EIF6 – Eukaryotic translation initiation factor 6 in Plasmodium falciparum

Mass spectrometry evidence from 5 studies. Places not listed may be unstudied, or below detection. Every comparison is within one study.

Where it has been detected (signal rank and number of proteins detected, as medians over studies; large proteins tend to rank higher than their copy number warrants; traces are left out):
  asexual blood stage (Plasmodium falciparum with Homo sapiens)	no. 700 of 5900 (1 study)
  stage V gametocytes	no. 840 of 2300 (1 study)
  cultured cells	no. 1300 of 3800 (2 studies, 920 to 1600)
  gametocytes	no. 1900 of 3500 (2 studies, 1100 to 2600)